Proteins in extracellular vesicles isolated from control human brain white matter (1 to 218 of 3488)

Extracellular vesicles (EVs) are small membrane-bound particles released by cells that carry proteins, lipids and RNA between cells. Here EVs were isolated directly from human brain white matter of donors without multiple sclerosis, which serve as the comparison group for a study of EVs from MS white matter. Their proteins were labelled with TMTpro isobaric tags and measured by LC-MS/MS after fractionation.

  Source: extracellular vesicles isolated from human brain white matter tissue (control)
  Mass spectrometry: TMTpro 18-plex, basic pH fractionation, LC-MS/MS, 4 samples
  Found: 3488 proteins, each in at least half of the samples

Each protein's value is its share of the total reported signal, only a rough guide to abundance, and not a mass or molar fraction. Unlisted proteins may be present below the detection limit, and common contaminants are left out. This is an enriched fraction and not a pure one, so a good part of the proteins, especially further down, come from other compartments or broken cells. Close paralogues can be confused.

gene name	description	share (ppm)	usual location
CLTC	Clathrin heavy chain	17000	
TUBB2A	Tubulin beta-2A chain	10000	cytoplasm and cytoskeleton
GAPDH	Glyceraldehyde-3-phosphate dehydrogenase	9900	cytoplasm and cytosol
DPYSL2	Dihydropyrimidinase-related protein 2	9400	
ATP1A2	Sodium/potassium-transporting ATPase subunit alpha	9300	
CNP	2',3'-cyclic-nucleotide 3'-phosphodiesterase	9000	membrane and melanosome
SPTAN1	Spectrin alpha chain, non-erythrocytic 1	9000	
ENO1	Alpha-enolase	8000	cytoplasm and cell membrane
PKM	Pyruvate kinase PKM	7900	cytoplasm and nucleus
TUBA1A	Tubulin alpha-1A chain	7700	cytoplasm and cytoskeleton
ATP1A3	Sodium/potassium-transporting ATPase subunit alpha-3	7500	cell membrane
MBP	Myelin basic protein	7500	myelin membrane and nucleus
ACTB	Actin, cytoplasmic 1	7000	
PLP1	Myelin proteolipid protein	7000	cell membrane and myelin membrane
GNAO1	Guanine nucleotide-binding protein G(o) subunit alpha	6800	cell membrane and membrane
SPTBN1	Spectrin beta chain, non-erythrocytic 1	6500	cytoplasm and cytoskeleton
GNB1	Guanine nucleotide-binding protein G(I)/G(S)/G(T) subunit beta-1	6400	
HSPA8	Heat shock cognate 71 kDa protein	6300	cytoplasm and melanosome
GFAP	Glial fibrillary acidic protein	6100	
VSNL1	Visinin-like protein 1	6100	
NCAM1	Neural cell adhesion molecule 1	5900	cell membrane and secreted
ALDOA	Fructose-bisphosphate aldolase A	5300	cytoplasm and myofibril
ATP1A1	Sodium/potassium-transporting ATPase subunit alpha-1	4800	cell membrane and basolateral cell membrane
HSP90AA1	Heat shock protein HSP 90-alpha	4300	nucleus and cytoplasm
STXBP1	Syntaxin-binding protein 1	4200	cytoplasm and cytosol
CNTN1	Contactin-1	4200	cell membrane
PGK1	Phosphoglycerate kinase 1	4000	cytoplasm and cytosol
YWHAE	14-3-3 protein epsilon	4000	nucleus and cytoplasm
ENO2	Gamma-enolase	4000	cytoplasm and cell membrane
ANXA6	Annexin A6	3800	cytoplasm and melanosome
PLEC	Plectin	3800	cytoplasm and cytoskeleton
MDH2	Malate dehydrogenase, mitochondrial	3700	mitochondrion
TPI1	Triosephosphate isomerase	3400	cytoplasm
ATP2B2	Calcium-transporting ATPase	3400	
MDH1	Malate dehydrogenase, cytoplasmic	3200	cytoplasm and cytosol
GDI1	Rab GDP dissociation inhibitor alpha	3200	cytoplasm and Golgi
VCAN	Versican core protein	3100	
PEBP1	Phosphatidylethanolamine-binding protein 1	3100	cytoplasm
DYNC1H1	Cytoplasmic dynein 1 heavy chain 1	3100	cytoplasm and cytoskeleton
PPIA	Peptidyl-prolyl cis-trans isomerase A	3100	cytoplasm and secreted
CKB	Creatine kinase B-type	3100	cytoplasm and cytosol
MAP1B	Microtubule-associated protein 1B	3000	cytoplasm and cytoskeleton
ALDOC	Fructose-bisphosphate aldolase C	2900	
GNAI2	Guanine nucleotide-binding protein G(i) subunit alpha-2	2900	cytoplasm and cytoskeleton
SNAP25	Synaptosomal-associated protein 25	2900	cytoplasm and perinuclear region
SYT1	Synaptotagmin-1	2900	cytoplasmic vesicle and secretory vesicle membrane
ANXA5	Annexin A5	2700	
LDHB	L-lactate dehydrogenase	2700	
GOT2	Aspartate aminotransferase, mitochondrial	2700	mitochondrion and cell membrane
UCHL1	Ubiquitin carboxyl-terminal hydrolase isozyme L1	2700	cytoplasm and endoplasmic reticulum
BASP1	Brain acid soluble protein 1	2600	cell membrane and cell projection
ATP5F1A	ATP synthase F(1) complex subunit alpha, mitochondrial	2600	mitochondrion and cell membrane
RPS27A	Ubiquitin-ribosomal protein eS31 fusion protein	2500	cytoplasm and nucleus
ATP6V1A	V-type proton ATPase catalytic subunit A	2500	cytoplasm and cytosol
MSN	Moesin	2400	cell membrane and cytoplasm
PYGB	Glycogen phosphorylase, brain form	2400	
ANXA2	Annexin A2	2400	secreted and extracellular space
HK1	Hexokinase-1	2400	mitochondrion and cytoplasm
ATP1B1	Sodium/potassium-transporting ATPase subunit beta-1	2400	cell membrane and apical cell membrane
ACO2	Aconitate hydratase, mitochondrial	2400	
GPI	Glucose-6-phosphate isomerase	2300	cytoplasm and secreted
THY1	Thy-1 antigen	2300	
GLUD1	Glutamate dehydrogenase 1, mitochondrial	2300	mitochondrion and endoplasmic reticulum
NEFM	160 kDa neurofilament protein	2300	
ATP6V1B2	V-type proton ATPase subunit B, brain isoform	2200	apical cell membrane and melanosome
ATP5F1B	ATP synthase F(1) complex subunit beta, mitochondrial	2200	mitochondrion
PRDX1	Peroxiredoxin-1	2200	cytoplasm and melanosome
CACNA2D1	Voltage-dependent calcium channel subunit alpha-2/delta-1	2200	membrane and cell membrane
TUBB4B	Tubulin beta-4B chain	2100	cytoplasm and cytoskeleton
NEFL	Neurofilament light polypeptide	2100	cell projection and axon
CBR1	Carbonyl reductase [NADPH] 1	2100	cytoplasm
HSPD1	60 kDa heat shock protein, mitochondrial	2100	mitochondrion
SEPTIN7	Septin-7	2100	cytoplasm and chromosome
AP2A1	AP-2 complex subunit alpha-1	2100	cell membrane and membrane
HSPA1B	Heat shock 70 kDa protein 1B	2000	
AHNAK	Neuroblast differentiation-associated protein AHNAK	2000	nucleus
TKT	Transketolase	2000	
YWHAZ	14-3-3 protein zeta/delta	1900	cytoplasm and melanosome
ATP6V0A1	V-type proton ATPase 116 kDa subunit a 1	1900	cytoplasmic vesicle and clathrin-coated vesicle membrane
ARF3	ADP-ribosylation factor 3	1900	Golgi and cytoplasm
MVP	Major vault protein	1900	cytoplasm and nucleus
VCP	Transitional endoplasmic reticulum ATPase	1900	cytoplasm and cytosol
CFL1	Cofilin-1	1900	nucleus and cytoplasm
GOT1	Aspartate aminotransferase, cytoplasmic	1900	cytoplasm
ENPP6	Glycerophosphocholine cholinephosphodiesterase ENPP6	1900	cell membrane
C3	Complement C3	1900	secreted and cell surface
GNG3	Guanine nucleotide-binding protein G(I)/G(S)/G(O) subunit gamma-3	1800	cell membrane
PARK7	Parkinson disease protein 7	1800	cell membrane and cytoplasm
PACSIN1	Protein kinase C and casein kinase substrate in neurons protein 1	1800	cytoplasm and cell projection
NFASC	Neurofascin	1800	cell membrane and cell junction
TNR	Tenascin-R	1800	secreted and extracellular space
PGAM1	Phosphoglycerate mutase 1	1800	
ATP6V1E1	V-type proton ATPase subunit E 1	1800	apical cell membrane and cytoplasmic vesicle
HSPA4	Heat shock 70 kDa protein 4	1700	cytoplasm
MAOB	Amine oxidase [flavin-containing] B	1700	mitochondrion
ACTC1	Actin, alpha cardiac muscle 1	1700	cytoplasm and cytoskeleton
PFKM	ATP-dependent 6-phosphofructokinase, muscle type	1700	cytoplasm
OPCML	Opioid-binding protein/cell adhesion molecule	1700	cell membrane
QDPR	Dihydropteridine reductase	1700	
MAP2	Microtubule-associated protein	1600	
SYN1	Synapsin-1	1600	synapse and Golgi
RAB1A	Ras-related protein Rab-1A	1600	Golgi and endoplasmic reticulum
GSN	Actin-depolymerizing factor	1600	
TF	Serotransferrin	1600	secreted
NPEPPS	Aminopeptidase	1600	
TUBB3	Tubulin beta-3 chain	1600	cytoplasm and cytoskeleton
NHERF1	Na(+)/H(+) exchange regulatory cofactor NHE-RF1	1600	cytoplasm and apical cell membrane
GLUL	Glutamine synthetase	1600	cytoplasm and cytosol
CALM3	Calmodulin-3	1600	cytoplasm and cytoskeleton
HP	Haptoglobin	1500	secreted
CS	Citrate synthase, mitochondrial	1500	mitochondrion
ACTN4	Alpha-actinin-4	1500	
VDAC1	Non-selective voltage-gated ion channel VDAC1	1500	mitochondrion and cell membrane
SLC4A1	Band 3 anion transport protein	1500	cell membrane and basolateral cell membrane
MAP1A	Microtubule-associated protein 1A	1500	
TUBA4A	Tubulin alpha-4A chain	1500	cytoplasm and cytoskeleton
FSCN1	Fascin	1500	cytoplasm and cytosol
AP2B1	AP-2 complex subunit beta	1500	cell membrane and membrane
ALDH7A1	Alpha-aminoadipic semialdehyde dehydrogenase	1500	
BIN1	Myc box-dependent-interacting protein 1	1500	nucleus and cytoplasm
ALDH2	Aldehyde dehydrogenase, mitochondrial	1500	mitochondrion
SIRT2	NAD-dependent protein deacetylase sirtuin-2	1500	nucleus and cytoplasm
LDHA	L-lactate dehydrogenase A chain	1500	cytoplasm
UBA1	Ubiquitin-like modifier-activating enzyme 1	1500	cytoplasm and mitochondrion
PLCB1	1-phosphatidylinositol 4,5-bisphosphate phosphodiesterase beta-1	1400	nucleus and cytoplasm
CNTNAP1	Contactin-associated protein 1	1400	membrane and cell junction
RAB2A	Ras-related protein Rab-2A	1400	endoplasmic reticulum and melanosome
EPB41L3	Band 4.1-like protein 3	1400	cytoplasm and cytoskeleton
PHGDH	D-3-phosphoglycerate dehydrogenase	1400	
ANXA1	Annexin A1	1400	nucleus and cytoplasm
RAP1A	Ras-related protein Rap-1A	1400	cell membrane and cytoplasm
DNM1	Dynamin-1	1400	cell membrane and membrane
IGHG1	Immunoglobulin heavy constant gamma 1	1400	secreted and cell membrane
SCRN1	Secernin-1	1400	cytoplasm
HSPA9	Stress-70 protein, mitochondrial	1400	mitochondrion and nucleus
SRI	Sorcin	1400	
ANK2	Ankyrin-2	1400	
MYH9	Myosin-9	1400	cytoplasm and cytoskeleton
HSP90AB1	Heat shock protein HSP 90-beta	1400	cytoplasm and melanosome
CAND1	Cullin-associated NEDD8-dissociated protein 1	1400	cytoplasm and nucleus
TALDO1	Transaldolase	1400	nucleus and cytoplasm
CAMK2A	Calcium/calmodulin-dependent protein kinase	1400	
BCAN	Brevican core protein	1400	secreted and extracellular space
CRMP1	Dihydropyrimidinase-related protein 1	1300	cytoplasm and cytoskeleton
ALDH6A1	Methylmalonate-semialdehyde/malonate-semialdehyde dehydrogenase [acylating], mitochondrial	1300	mitochondrion
NCAM2	Neural cell adhesion molecule 2	1300	
A2M	Alpha-2-macroglobulin	1300	secreted
HSPA2	Heat shock-related 70 kDa protein 2	1300	cytoplasm and cytoskeleton
GNB2	Guanine nucleotide-binding protein G(I)/G(S)/G(T) subunit beta-2	1300	cytoplasm and perinuclear region
PRDX6	Peroxiredoxin-6	1300	cytoplasm and lysosome
STX1B	Syntaxin-1B	1300	membrane and nucleus
NRCAM	Neuronal cell adhesion molecule	1300	cell membrane and cell projection
RAC1	Ras-related C3 botulinum toxin substrate 1	1300	cell membrane and melanosome
TPPP	Tubulin polymerization-promoting protein	1300	Golgi and cytoplasm
ANXA7	Annexin A7	1300	
NSF	Vesicle-fusing ATPase	1300	cytoplasm
MYH10	Myosin-10	1300	cell projection and lamellipodium
RALA	Ras-related protein Ral-A	1300	cell membrane and cleavage furrow
HADHA	Enoyl-CoA hydratase	1300	
GPM6A	Neuronal membrane glycoprotein M6-a	1300	cell membrane and cell projection
MOG	Myelin-oligodendrocyte glycoprotein	1300	cell membrane
SERPINA1	Alpha-1-antitrypsin	1300	secreted and endoplasmic reticulum
RAB10	Ras-related protein Rab-10	1300	cytoplasmic vesicle membrane and Golgi
L1CAM	Neural cell adhesion molecule L1	1300	cell membrane and cell projection
IGSF8	Immunoglobulin superfamily member 8	1200	cell membrane
ALDH9A1	4-trimethylaminobutyraldehyde dehydrogenase	1200	cytoplasm and cytosol
RHOA	Transforming protein RhoA	1200	cell membrane and cytoplasm
PGM1	Phosphoglucomutase-1	1200	cytoplasm
CKMT1A	Creatine kinase U-type, mitochondrial	1200	mitochondrion
SYNJ1	Phosphoinositide 5-phosphatase	1200	
VIM	Vimentin	1200	cytoplasm and cytoskeleton
HAPLN2	Hyaluronan and proteoglycan link protein 2	1200	secreted and extracellular space
DPYSL5	Dihydropyrimidinase-related protein 5	1200	cytoplasm
LGALS1	Galectin-1	1200	secreted and extracellular space
ABAT	4-aminobutyrate aminotransferase, mitochondrial	1200	mitochondrion
LRP1	Prolow-density lipoprotein receptor-related protein 1	1200	cell membrane and membrane
CLTA	Clathrin light chain A	1200	cytoplasmic vesicle membrane and membrane
SIRPA	Tyrosine-protein phosphatase non-receptor type substrate 1	1200	membrane
ITGB1	Fibronectin receptor subunit beta	1200	
CYFIP2	Cytoplasmic FMR1-interacting protein	1200	
HPCAL1	Hippocalcin-like protein 1	1200	membrane
MAPT	Microtubule-associated protein	1100	
SEPTIN11	Septin	1100	
TLN1	Talin-1	1100	cell projection and ruffle membrane
GNAS	Guanine nucleotide-binding protein G(s) subunit alpha isoforms XLas	1100	cell membrane and apical cell membrane
PFN1	Profilin-1	1100	cytoplasm and cytoskeleton
ANXA11	Annexin A11	1100	cytoplasm and melanosome
IDH2	Isocitrate dehydrogenase [NADP], mitochondrial	1100	mitochondrion
SNAP91	Clathrin coat assembly protein AP180	1100	cell membrane and membrane
PPP3CA	Protein phosphatase 3 catalytic subunit alpha	1100	cytoplasm and cell membrane
AMPH	Amphiphysin	1100	cytoplasmic vesicle and secretory vesicle
DDAH1	N(G),N(G)-dimethylarginine dimethylaminohydrolase 1	1100	
INA	Alpha-internexin	1100	
PSAT1	Phosphoserine aminotransferase	1100	
PRDX2	Peroxiredoxin-2	1100	cytoplasm
GNAI1	Guanine nucleotide-binding protein G(i) subunit alpha-1	1100	nucleus and cytoplasm
RAB7A	Ras-related protein Rab-7a	1100	cytoplasmic vesicle and phagosome membrane
APOD	Apolipoprotein D	1100	
FLNA	Filamin-A	1100	cytoplasm and cell cortex
FASN	Fatty acid synthase	1100	cytoplasm and melanosome
YWHAG	14-3-3 protein gamma	1000	cytoplasm and cytosol
SLC1A2	Amino acid transporter	1000	
PTPRZ1	Protein-tyrosine-phosphatase	1000	
CA2	Carbonic anhydrase 2	1000	cytoplasm and cell membrane
PPP2R1A	Serine/threonine-protein phosphatase 2A 65 kDa regulatory subunit A alpha isoform	1000	cytoplasm and nucleus
HSPA5	Endoplasmic reticulum chaperone BiP	1000	endoplasmic reticulum and melanosome
FABP5	Fatty acid-binding protein 5	1000	cytoplasm and nucleus
NEGR1	Neuronal growth regulator 1	1000	cell membrane
CD59	CD59 glycoprotein	1000	
TAGLN3	Transgelin-3	1000	
CYCS	Cytochrome c	1000	
LSAMP	Limbic system-associated membrane protein	1000	cell membrane
ANXA4	Annexin A4	990	zymogen granule membrane
ACOT7	Cytosolic acyl coenzyme A thioester hydrolase	990	cytoplasm and cytosol
CCT3	T-complex protein 1 subunit gamma	970	cytoplasm
CD44	CD44 antigen	970	cell membrane and cell projection
GPM6B	Neuronal membrane glycoprotein M6-b	960	
GDI2	Rab GDP dissociation inhibitor beta	960	cytoplasm and membrane

Myelin proteins (MBP, PLP1, CNP), the astrocyte marker GFAP and neuronal proteins such as SNAP25, SYT1 and STXBP1 all rank high, so vesicles from oligodendrocytes, astrocytes and neurons appear to contribute. Clathrin heavy chain leads the list alongside annexins, Na+/K+-ATPase subunits and glycolytic enzymes, a mix typical of vesicles prepared from tissue, which can also carry over cytoplasmic material. Albumin and haemoglobin chains rank high, which may reflect blood in the dissected tissue as well as vesicle-associated protein.